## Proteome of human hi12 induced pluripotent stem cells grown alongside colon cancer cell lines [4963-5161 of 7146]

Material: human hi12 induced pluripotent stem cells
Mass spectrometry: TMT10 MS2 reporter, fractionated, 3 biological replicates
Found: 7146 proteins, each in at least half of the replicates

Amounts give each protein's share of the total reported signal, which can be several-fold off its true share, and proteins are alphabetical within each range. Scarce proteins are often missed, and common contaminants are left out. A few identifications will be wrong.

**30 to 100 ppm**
Gene	Protein id	Description
ACADSB	P45954	Short/branched chain specific acyl-CoA dehydrogenase, mitochondrial
ACAP1	Q15027	Arf-GAP with coiled-coil, ANK repeat and PH domain-containing protein 1
ADAM9	Q13443	Disintegrin and metalloproteinase domain-containing protein 9
AGGF1	Q8N302	Angiogenic factor with G patch and FHA domains 1
AGPAT1	Q99943	1-acyl-sn-glycerol-3-phosphate acyltransferase alpha
ANAPC4	Q9UJX5	Anaphase-promoting complex subunit 4
ANKRD52	Q8NB46	Serine/threonine-protein phosphatase 6 regulatory ankyrin repeat subunit C
ARL1	P40616	ADP-ribosylation factor-like protein 1
ARSB	P15848	Arylsulfatase B
ATG2B	Q96BY7	Autophagy-related protein 2 homolog B
ATG7	O95352	Ubiquitin-like modifier-activating enzyme ATG7
ATP11B	Q9Y2G3	Phospholipid-transporting ATPase IF
ATP13A3	Q9H7F0	Polyamine-transporting ATPase 13A3
ATP6V1F	Q16864	V-type proton ATPase subunit F
BAG1	Q99933	BAG family molecular chaperone regulator 1
BLVRB	P30043	Flavin reductase (NADPH)
C6orf47	O95873	Uncharacterized protein C6orf47
CANT1	Q8WVQ1	Soluble calcium-activated nucleotidase 1
CAPRIN2	Q6IMN6	Caprin-2
CASZ1	Q86V15	Zinc finger protein castor homolog 1
CCDC71	Q8IV32	Coiled-coil domain-containing protein 71
CD320	Q9NPF0	CD320 antigen
CFAP97	Q9P2B7	Cilia- and flagella-associated protein 97
CHD6	Q8TD26	Chromodomain-helicase-DNA-binding protein 6
CHLSN	Q9BRJ6	Protein cholesin
CLSTN3	Q9BQT9	Calsyntenin-3
CMTM6	Q9NX76	CKLF-like MARVEL transmembrane domain-containing protein 6
COL14A1	Q05707	Collagen alpha-1(XIV) chain
COMMD9	Q9P000	COMM domain-containing protein 9
COPRS	H9KV77	Coordinator of PRMT5 and differentiation stimulator
COQ7	Q99807	NADPH-dependent 3-demethoxyubiquinone 3-hydroxylase, mitochondrial
COX7A2	P14406	Cytochrome c oxidase subunit 7A2, mitochondrial
CTIF	O43310	CBP80/20-dependent translation initiation factor
DCXR	Q7Z4W1	L-xylulose reductase
DGKH	Q86XP1	Diacylglycerol kinase eta
DGLUCY	Q7Z3D6	D-glutamate cyclase, mitochondrial
DHRS7B	Q6IAN0	Dehydrogenase/reductase SDR family member 7B
DMAC2	Q9NW81	Distal membrane-arm assembly complex protein 2
DPH7	Q9BTV6	Diphthine methyltransferase
DVL3	Q92997	Segment polarity protein dishevelled homolog DVL-3
EEF1AKMT4/EEF1AKMT4-ECE2	P0DPD7	EEF1A lysine methyltransferase 4
EEFSEC	P57772	Selenocysteine-specific elongation factor
EGLN1	Q9GZT9	Egl nine homolog 1
ERI1	Q8IV48	3'-5' exoribonuclease 1
ERICH5	Q6P6B1	Glutamate-rich protein 5
ERVK3-1	Q96A10	Endogenous retrovirus group K3 member 1
ETHE1	O95571	Persulfide dioxygenase ETHE1, mitochondrial
ETV6	P41212	Transcription factor ETV6
EXOG	Q9Y2C4	Nuclease EXOG, mitochondrial
EXOSC5	Q9NQT4	Exosome complex component RRP46
FBXO38	Q6PIJ6	F-box only protein 38
FHDC1	Q9C0D6	FH2 domain-containing protein 1
FIG4	Q92562	Polyphosphoinositide phosphatase
FKBP14	Q9NWM8	Peptidyl-prolyl cis-trans isomerase FKBP14
FNTA	P49354	Protein farnesyltransferase/geranylgeranyltransferase type-1 subunit alpha
GABARAPL2	P60520	Gamma-aminobutyric acid receptor-associated protein-like 2
GEMIN8	Q9NWZ8	Gem-associated protein 8
GFER	P55789	FAD-linked sulfhydryl oxidase ALR
GGNBP2	Q9H3C7	Gametogenetin-binding protein 2
GID8	Q9NWU2	Glucose-induced degradation protein 8 homolog
GINM1	Q9NU53	Glycoprotein integral membrane protein 1
GJC1	P36383	Gap junction gamma-1 protein
GLI3	P10071	Transcriptional activator GLI3
GLIPR2	Q9H4G4	Golgi-associated plant pathogenesis-related protein 1
GNA12	Q03113	Guanine nucleotide-binding protein subunit alpha-12
GPBP1	Q86WP2	Vasculin
GSTK1	Q9Y2Q3	Glutathione S-transferase kappa 1
GUK1	Q16774	Guanylate kinase
GUSB	P08236	Beta-glucuronidase
GYPC	P04921	Glycophorin-C
HAPLN1	P10915	Hyaluronan and proteoglycan link protein 1
HAPLN3	Q96S86	Hyaluronan and proteoglycan link protein 3
HAX1	O00165	HCLS1-associated protein X-1
HS1BP3	Q53T59	HCLS1-binding protein 3
HSDL1	Q3SXM5	Inactive hydroxysteroid dehydrogenase-like protein 1
HYCC1	H7C0W7	Hyccin PI4KA lipid kinase complex subunit 1
ING2	Q9H160	Inhibitor of growth protein 2
IQSEC2	Q5JU85	IQ motif and SEC7 domain-containing protein 2
KANSL2	Q9H9L4	KAT8 regulatory NSL complex subunit 2
KEAP1	Q14145	Kelch-like ECH-associated protein 1
KLHL25	Q9H0H3	Kelch-like protein 25
LARGE2	Q8N3Y3	Xylosyl- and glucuronyltransferase LARGE2
LRCH4	O75427	Leucine-rich repeat and calponin homology domain-containing protein 4
LXN	Q9BS40	Latexin
MAD2L1BP	Q15013	MAD2L1-binding protein
MAN1A2	O60476	Mannosyl-oligosaccharide 1,2-alpha-mannosidase IB
MAPK9	P45984	Mitogen-activated protein kinase 9
MB21D2	Q8IYB1	Nucleotidyltransferase MB21D2
MEAK7	Q6P9B6	MTOR-associated protein MEAK7
MMADHC	Q9H3L0	Cobalamin trafficking protein CblD
MNT	Q99583	Max-binding protein MNT
MPP2	Q14168	MAGUK p55 subfamily member 2
MRM1	Q6IN84	rRNA methyltransferase 1, mitochondrial
MRPL27	Q9P0M9	Large ribosomal subunit protein bL27m
MRPL54	Q6P161	Large ribosomal subunit protein mL54
MRPS18B	Q9Y676	Small ribosomal subunit protein mS40
MTMR10	Q9NXD2	Myotubularin-related protein 10
MTRR	Q9UBK8	Methionine synthase reductase
NARF	Q9UHQ1	Nuclear prelamin A recognition factor
NDRG3	Q9UGV2	Protein NDRG3
NDUFA13	Q9P0J0	NADH dehydrogenase [ubiquinone] 1 alpha subcomplex subunit 13
NDUFAB1	O14561	Acyl carrier protein, mitochondrial
NDUFAF3	Q9BU61	NADH dehydrogenase [ubiquinone] 1 alpha subcomplex assembly factor 3
NDUFB1	O75438	NADH dehydrogenase [ubiquinone] 1 beta subcomplex subunit 1
NECAP1	Q8NC96	Adaptin ear-binding coat-associated protein 1
NEMP1	O14524	Nuclear envelope integral membrane protein 1
NMI	Q13287	N-myc-interactor
NRAS	P01111	GTPase NRas
ODR4	Q5SWX8	Protein odr-4 homolog
OLFM2	O95897	Noelin-2
PATZ1	Q9HBE1	POZ-, AT hook-, and zinc finger-containing protein 1
PCGF2	P35227	Polycomb group RING finger protein 2
PDZD4	Q76G19	PDZ domain-containing protein 4
PFKFB2	O60825	6-phosphofructo-2-kinase/fructose-2,6-bisphosphatase 2
PHF20	Q9BVI0	PHD finger protein 20
PLEKHA6	Q9Y2H5	Pleckstrin homology domain-containing family A member 6
PMS2	P54278	Mismatch repair endonuclease PMS2
POFUT1	Q9H488	GDP-fucose protein O-fucosyltransferase 1
POGK	Q9P215	Pogo transposable element with KRAB domain
PRKCE/PRKCH	Q02156	Protein kinase C epsilon type
PRKCZ	Q05513	Protein kinase C zeta type
PRPSAP1	Q14558	Phosphoribosyl pyrophosphate synthase-associated protein 1
PRUNE1	Q86TP1	Exopolyphosphatase PRUNE1
R3HCC1	Q9Y3T6	R3H and coiled-coil domain-containing protein 1
RAB17	Q9H0T7	Ras-related protein Rab-17
RAB24	Q969Q5	Ras-related protein Rab-24
RAB5B	P61020	Ras-related protein Rab-5B
RABL3	Q5HYI8	Rab-like protein 3
RAD17	O75943	Cell cycle checkpoint protein RAD17
RELCH	Q9P260	RAB11-binding protein RELCH
RELL1	Q8IUW5	RELT-like protein 1
RHBDF2	Q6PJF5	Inactive rhomboid protein 2
RNF185	Q96GF1	E3 ubiquitin-protein ligase RNF185
RNF220	Q5VTB9	E3 ubiquitin-protein ligase RNF220
RPS27	P42677	Small ribosomal subunit protein eS27
RRN3/RRN3P2	Q9NYV6	RNA polymerase I-specific transcription initiation factor RRN3
SAP30L	Q9HAJ7	Histone deacetylase complex subunit SAP30L
SESN2	P58004	Sestrin-2
SGO2	Q562F6	Shugoshin 2
SLBP	Q14493	Histone RNA hairpin-binding protein
SLC16A7	O60669	Monocarboxylate transporter 2
SLC27A2	O14975	Long-chain fatty acid transport protein 2
SLC37A4	O43826	Glucose-6-phosphate exchanger SLC37A4
SLC38A2	Q96QD8	Sodium-coupled neutral amino acid symporter 2
SMAP2	Q8WU79	Stromal membrane-associated protein 2
SMG9	Q9H0W8	Nonsense-mediated mRNA decay factor SMG9
SNRPD1	P62314	Small nuclear ribonucleoprotein Sm D1
SNURF	Q9Y675	SNRPN upstream reading frame protein
SNX8	Q9Y5X2	Sorting nexin-8
SPG21	Q9NZD8	Maspardin
SREBF1	P36956	Sterol regulatory element-binding protein 1
STIM1	Q13586	Stromal interaction molecule 1
STON2	Q8WXE9	Stonin-2
STX1A	Q16623	Syntaxin-1A
SUMF2	Q8NBJ7	Inactive C-alpha-formylglycine-generating enzyme 2
SYNGR2	O43760	Synaptogyrin-2
TAF12	Q16514	Transcription initiation factor TFIID subunit 12
TANK	Q92844	TRAF family member-associated NF-kappa-B activator
TAP1	Q03518	Antigen peptide transporter 1
TBC1D1	Q86TI0	TBC1 domain family member 1
TBC1D2B	Q9UPU7	TBC1 domain family member 2B
TENM3	Q9P273	Teneurin-3
TFCP2	Q12800	Alpha-globin transcription factor CP2
TFPT	P0C1Z6	TCF3 fusion partner
TGIF1	Q15583	Homeobox protein TGIF1
THUMPD2	Q9BTF0	U6 snRNA (guanine-N(2))-methyltransferase THUMPD2
THY1	P04216	Thy-1 membrane glycoprotein
TIMM17B	O60830	Mitochondrial import inner membrane translocase subunit Tim17-B
TJP3	O95049	Tight junction protein ZO-3
TLCD3A	Q8TBR7	TLC domain-containing protein 3A
TLE3	Q04726	Transducin-like enhancer protein 3
TMEM67	Q5HYA8	Meckelin
TMSB10	P63313	Thymosin beta-10
TNIP2	Q8NFZ5	TNFAIP3-interacting protein 2
TOP3B	O95985	DNA topoisomerase 3-beta-1
TRAM1	Q15629	Translocating chain-associated membrane protein 1
TRIM37	O94972	E3 ubiquitin-protein ligase TRIM37
TRIM5	Q9C035	Tripartite motif-containing protein 5
TRPT1	Q86TN4	tRNA 2'-phosphotransferase 1
TRUB2	O95900	Pseudouridylate synthase TRUB2, mitochondrial
TTC21B	Q7Z4L5	Tetratricopeptide repeat protein 21B
TTC9	Q92623	Tetratricopeptide repeat protein 9A
UBE2G2	P60604	Ubiquitin-conjugating enzyme E2 G2
UBE2L6	O14933	Ubiquitin/ISG15-conjugating enzyme E2 L6
UBN1	Q9NPG3	Ubinuclein-1
VKORC1	Q9BQB6	Vitamin K epoxide reductase complex subunit 1
VPS41	P49754	Vacuolar protein sorting-associated protein 41 homolog
WDR76	Q9H967	WD repeat-containing protein 76
WDR81	Q562E7	WD repeat-containing protein 81
WDSUB1	Q8N9V3	WD repeat, SAM and U-box domain-containing protein 1
YPEL5	P62699	Protein yippee-like 5
ZBTB11	O95625	Zinc finger and BTB domain-containing protein 11
ZDHHC17	Q8IUH5	Palmitoyltransferase ZDHHC17
ZFP91	Q96JP5	E3 ubiquitin-protein ligase ZFP91
ZFYVE26	Q68DK2	Zinc finger FYVE domain-containing protein 26
ZNF574	Q6ZN55	Zinc finger protein 574
ZNRF2	Q8NHG8	E3 ubiquitin-protein ligase ZNRF2
ZSWIM8	A7E2V4	Zinc finger SWIM domain-containing protein 8
ZWILCH	Q9H900	Protein zwilch homolog